**Polar metabolites in urine of germ-free male Swiss Webster mice**

Urine was collected from male Swiss Webster mice raised germ-free in isolators on standard chow. These mice served as controls for a defined-community colonization experiment. Samples were diluted and analysed by HILIC LC-MS in positive mode, with compounds matched to authentic standards.

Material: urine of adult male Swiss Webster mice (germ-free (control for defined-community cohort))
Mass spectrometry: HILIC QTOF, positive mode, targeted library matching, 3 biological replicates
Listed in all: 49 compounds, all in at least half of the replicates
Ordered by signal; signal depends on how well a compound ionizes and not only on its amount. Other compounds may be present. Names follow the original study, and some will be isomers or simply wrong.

Creatinine
Trigonelline
Betaine
N6,N6,N6-Trimethyllysine
Nicotinamide
Thiamine
Glycerophosphocholine
Leucine or Norleucine
Guanidinoacetic acid
Xanthurenic acid
Tricarballylic acid
N-Acetylputrescine
Arginine
Kynurenic acid
Homocitrulline
Adipic acid
5-Methylcytosine
Cytosine
N-Acetylglutamine
N-Acetyllysine
Alanine
Pyroglutamic acid
Phenylalanine
2-Aminoisobutyric acid
3-Aminoisobutyric acid
Tyramine
Adenosine
Glutamine
3-Methyladenine
Indole-3-acetaldehyde
Indolepropionic acid
Lysine
Ophthalmic acid
Lumichrome
Catechol
Dethiobiotin
Riboflavin
Raffinose
N-Acetylserotonin
5-Methoxyindole-3-acetic acid
Methionine
Threonine
Asparagine
Cystathionine
3-Hydroxyphenylacetic acid
3,5-Dimethoxyphenol
Hypotaurine
Indoleacetic acid
Heptanoic acid

Creatinine is by far the strongest signal, as expected for urine, followed by trigonelline, betaine and trimethyllysine. Some tryptophan-derived compounds are detected even without microbes, including xanthurenic and kynurenic acid from the host kynurenine pathway.